Title: Bet1 – BET1 homolog in Mus musculus

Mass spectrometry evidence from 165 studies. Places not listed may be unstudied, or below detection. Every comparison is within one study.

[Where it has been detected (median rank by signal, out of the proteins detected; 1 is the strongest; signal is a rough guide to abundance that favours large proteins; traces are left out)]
• liver-recruited macrophages  rank 500 of 4600 (1 study)
• pancreas  rank 1000 of 7000 (3 studies, 970 to 1400)
• Hepa 1-6 cells  rank 880 of 4500 (1 study)
• spinal cord stem cell cultures  rank 1200 of 7700 (1 study)
• oocytes and preimplantation embryos  rank 690 of 2600 (1 study)
• hematopoietic progenitor cells  rank 1200 of 6600 (1 study)
• Paneth cells  rank 1100 of 4600 (1 study)
• Paneth cells (Mus musculus with Salmonella enterica)  rank 1200 of 4600 (1 study)
• BV-2 cells  rank 1700 of 8100 (1 study)
• splenic red pulp macrophages  rank 1600 of 6400 (1 study)
• pancreatic islets  rank 1800 of 7200 (4 studies, 1600 to 2800)
• cultured microglia  rank 1900 of 7000 (1 study)
• intestine  rank 2000 of 7600 (3 studies, 1900 to 3400)
• Hoxb8-derived macrophages  rank 1900 of 5100 (2 studies, 1500 to 2300)
• pancreatic cancer cells  rank 2400 of 7100 (1 study)
• peritoneal macrophages  rank 2300 of 6800 (1 study)
• microglia  rank 2300 of 6700 (6 studies, 1800 to 5000)
• hepatocytes  rank 2300 of 6600 (3 studies, 1100 to 5100)
• tenocytes  rank 2300 of 6200 (1 study)
• spinal cord macrophages  rank 2700 of 8400 (1 study)
• round spermatids  rank 2400 of 6100 (2 studies, 2000 to 2800)
• astrocytes  rank 2500 of 6800 (2 studies, 2000 to 3000)
• calvarial osteoblasts  rank 2200 of 4800 (1 study)
• Y1 cells  rank 1800 of 3400 (1 study)
• subcutaneous adipose tissue  rank 3000 of 8700 (1 study)
• liver  rank 2500 of 5800 (41 studies, middle half 2100 to 3000)
• primary hepatocytes  rank 2300 of 4900 (2 studies, 1700 to 3000)
• late 2-cell embryo  rank 2500 of 5200 (2 studies, 2300 to 2600)
• late 1-cell embryo  rank 2500 of 5200 (2 studies, 2200 to 2800)
• visceral adipose tissue  rank 3300 of 8700 (1 study)
• MII oocytes  rank 2600 of 5200 (2 studies, 2500 to 2700)
• full-grown oocytes  rank 2100 of 3400 (1 study)
• brown adipose tissue  rank 2900 of 6000 (5 studies, 2500 to 3200)
• dentate gyrus  rank 2600 of 4700 (1 study)
• Neuro-2a cells  rank 3300 of 7200 (2 studies, 2500 to 4100)
• testis  rank 3100 of 6400 (4 studies, 2000 to 5000)
• intestinal epithelial cells  rank 3300 of 7300 (1 study)
• soleus muscle  rank 2700 of 4800 (1 study)
• hippocampal neurons  rank 3600 of 8000 (1 study)
• lung fibroblasts  rank 3400 of 7100 (1 study)
• oocytes  rank 2500 of 3700 (3 studies, 2000 to 3100)
• spermatocytes  rank 3400 of 7000 (1 study)
• skeletal muscle  rank 3400 of 6500 (3 studies, 1200 to 4600)
• colon  rank 4000 of 8700 (2 studies, 3500 to 4500)
• heart  rank 3200 of 5400 (4 studies, 1600 to 4500)
• mast cells  rank 3600 of 6600 (1 study)
• gonadal white adipocytes  rank 3800 of 7600 (1 study)
• spermatogonia  rank 3800 of 7300 (1 study)
• pericytes  rank 3200 of 5000 (1 study)
• embryonic fibroblasts  rank 3900 of 7300 (8 studies, middle half 3100 to 4600)
• cerebellum  rank 3700 of 6300 (2 studies, 3500 to 3900)
• colon epithelial cells  rank 4100 of 7700 (1 study)
• hippocampus  rank 4000 of 6900 (4 studies, 3400 to 5800)
• embryonic cerebral cortex  rank 3500 of 5300 (1 study)
• kidney  rank 4000 of 7000 (8 studies, middle half 3600 to 4700)
• cerebral cortex  rank 4000 of 6800 (2 studies, 3700 to 4300)
• bone marrow-derived macrophages  rank 3900 of 6300 (4 studies, 3600 to 4500)
• colon epithelium (Mus musculus with Citrobacter rodentium)  rank 3900 of 6300 (1 study)
• retina  rank 3600 of 5400 (2 studies, 3200 to 4000)
• γδT17 cells  rank 3800 of 6100 (1 study)
• lung tumor  rank 3700 of 5500 (1 study)
• lung  rank 4500 of 7900 (5 studies, 2000 to 5900)
• jejunum  rank 4400 of 7600 (2 studies, 2100 to 6700)
• dorsal root ganglion  rank 4800 of 8800 (2 studies, 4600 to 5000)
• CD8+ T cells  rank 4300 of 7100 (2 studies, 3700 to 4900)
• IMG microglial cells  rank 4500 of 7700 (2 studies, 4400 to 4600)
• embryonic stem cells  rank 4200 of 6800 (3 studies, 1700 to 4900)
• stomach  rank 4600 of 8000 (2 studies, 4100 to 5200)
• NIH-3T3 cells  rank 3900 of 5700 (1 study)
• Th2 cells  rank 4500 of 7200 (2 studies, 4300 to 4700)
• pluripotent stem cells  rank 4500 of 7000 (1 study)
• brain  rank 4600 of 7100 (6 studies, 2300 to 6500)
• spleen  rank 5000 of 8300 (2 studies, 5000 to 5100)
• blood progenitor cells  rank 5100 of 8300 (1 study)
• fibroblasts  rank 5100 of 7900 (1 study)
• subcutaneous white adipose tissue  rank 4700 of 6900 (2 studies, 3800 to 5600)
• CD4+ T cells  rank 4800 of 7100 (3 studies, 2700 to 5200)
• lymph node T cells  rank 4800 of 7000 (1 study)
• ML-1 cells  rank 4800 of 7000 (1 study)
• ovary  rank 5400 of 7900 (1 study)

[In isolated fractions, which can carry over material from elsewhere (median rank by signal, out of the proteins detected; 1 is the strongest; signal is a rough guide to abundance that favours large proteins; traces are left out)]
• gonadal white adipocytes, culture medium  rank 1400 of 6900 (1 study)
• liver, nuclear extract  rank 1600 of 6500 (1 study)
• brain microvessels, microvascular fragments  rank 2400 of 9100 (1 study)
• lung, nuclear extract  rank 2200 of 7400 (1 study)

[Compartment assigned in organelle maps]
• endoplasmic reticulum-golgi intermediate compartment and cis-golgi  cortical neurons

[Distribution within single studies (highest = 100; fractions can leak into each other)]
• MII oocytes 100, late 2-cell embryo 97, late 1-cell embryo 85, 4-cell embryo 84, down to blastocyst 40

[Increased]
• cultured Kras-driven mouse cancer cells (PMXS vector control line) | 24 h starvation vs untreated | 1.4x (n=3)
• primary CD4+ T cells from mice transduced with an empty vector | CD3/CD28 activation for 24 h vs non-stimulated, empty vector | 1.7x (n=4)
• primary CD4+ T cells from mice transduced with an empty vector | CD3/CD28 activation for 48 h vs non-stimulated, empty vector | 1.9x (n=4)
• EpCAM+ colonic epithelial cells sorted from distal colon of C57BL/6 mice | wild-type C. rodentium-attached cells (6 dpi) vs uninfected | 1.4x (n=3)
• intestinal epithelial cells isolated from the colon of mice | wild-type Citrobacter rodentium infection vs uninfected | 1.4x (n=2)
• livers of adult female mice after 24 h fasting | hepatocyte Tsc1 knockout with RagA GTP vs wild type | 1.5x (n=4)
• distant normal liver tissue of mice with hepatocellular carcinoma | HCC recurrence vs no recurrence | 2.1x (n=7)
• cultured primary mouse mast cells | IL-4 vs untreated | 1.6x (n=4)
• cultured primary mouse mast cells | IgE and IL-4 vs untreated | 1.8x (n=4)
• cultured primary mouse mast cells | IL-4 and IL-33 vs untreated | 1.7x (n=4)
• mouse RAW264.7 macrophage cell line | IL-4 (48 h) vs untreated | 2.4x (n=3, technical repeats)
• subcutaneous white adipose tissue of male C57BL/6J mice | cold (5 °C) vs thermoneutral (30 °C), 3 weeks | 2.2x (n=5)

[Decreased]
• mouse oocytes and preimplantation embryos | 8-cell embryo vs 4-cell embryo | 1.6x (n=3)
• B cells purified from lymph nodes of adult C57BL/6 mice | anti-CD40 + IL-4 (40 h) vs naive | 1.7x (n=3)
• B cells purified from lymph nodes of adult C57BL/6 mice | anti-IgM + anti-CD40 (40 h) vs naive | 1.7x (n=3)
• B cells purified from lymph nodes of adult C57BL/6 mice | anti-IgM + anti-CD40 + IL-4 (40 h) vs naive | 1.6x (n=3)
• B cells purified from lymph nodes of adult C57BL/6 mice | anti-IgM + IL-4 (40 h) vs naive | 1.8x (n=3)
• interscapular brown adipose tissue of mice | high-fat diet vs normal chow diet | 1.3x (n=4)
• CD8+ T cells from wild-type mice | CD3/CD28 stimulation for 48 h vs not stimulated, Foxk1 knockout | 1.6x (n=4)
• decellularized extracellular matrix of colon from mice | DSS colitis day 80 vs healthy | 2.1x (n=5)
• mouse MBEC4 brain microvascular endothelial cells | low arginine vs normal arginine medium, both with GCN2iB | 1.5x (n=3)
• primary hepatocytes isolated from liver of adult male C57BL/6NTac mice and 2D-cultured vs liver of adult male C57BL/6NTac mice | 24 h 2D culture of primary hepatocytes vs whole liver | 3.5x (n=8)
• sorted male germ cells from mouse testis | early pachytene vs zygotene spermatocytes | 1.8x (n=3)

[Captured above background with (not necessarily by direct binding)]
• acyl-biotin exchange pull-downs from immortalized mouse bone marrow-derived macrophages | hydroxylamine-treated vs no-hydroxylamine control, LPS-stimulated cells | quantified only in LPS HA+ (n=3)

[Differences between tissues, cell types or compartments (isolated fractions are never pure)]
• Mus musculus nuclear extract | kidney vs liver, ZT4 | 1.9x lower (n=3)
• Mus musculus nuclear extract | kidney vs liver, ZT7 | 1.7x lower (n=3)
• Mus musculus nuclear extract | kidney vs liver, ZT10 | 2.1x lower (n=3)
• Mus musculus | liver vs brain | 3.1x higher (n=2)
• Mus musculus nuclear extract | lung vs liver, ZT10 | 1.7x lower (n=3)

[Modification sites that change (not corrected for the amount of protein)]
• S48 phosphorylation (O35623): mouse 3T3-L1 adipocytes differentiated in culture | insulin (100 nM, 10 min) vs no insulin, in TNF-treated cells | 2.5x lower (n=4)
• S48 phosphorylation (O35623): mouse 3T3-L1 adipocytes differentiated in culture | TNF vs untreated, both insulin-stimulated | 2.4x lower (n=4)
• S48 phosphorylation (O35623): mouse 3T3-L1 adipocytes differentiated in culture | dexamethasone vs untreated, both unstimulated | 3.6x higher (n=4)
• S50 phosphorylation (O35623): mouse 3T3-L1 adipocytes differentiated in culture | chronic insulin vs untreated, both insulin-stimulated | 1.5x higher (n=4)
• S50 phosphorylation (O35623): liver of mice | long-acting glucagon analogue vs vehicle, chow diet | 1.9x lower (n=4)
• S50 phosphorylation (O35623): quiescent primary lung fibroblasts from mice, grown to confluence in culture | 32 °C vs 37 °C, both in 350 mOsm/l medium | 2.3x lower (n=2)
• S50 phosphorylation (O35623): mouse NIH3T3 cell clones stably expressing human Erk1 | BVD-523 vs no inhibitor, Erk1 R84S, day 3 | 3x lower (n=3)
• S50 phosphorylation (O35623): mouse NMuMG mammary epithelial cells stably expressing the indicated construct | Fgfr2 lacking exon 18 overexpression vs GFP | 2.2x higher (n=4)
• S50 phosphorylation (O35623): mouse NMuMG mammary epithelial cells stably expressing the indicated construct | Fgfr2 lacking exon 18 fused to Bicc1 vs full-length Fgfr2 fused to Bicc1 | 1.7x higher (n=3)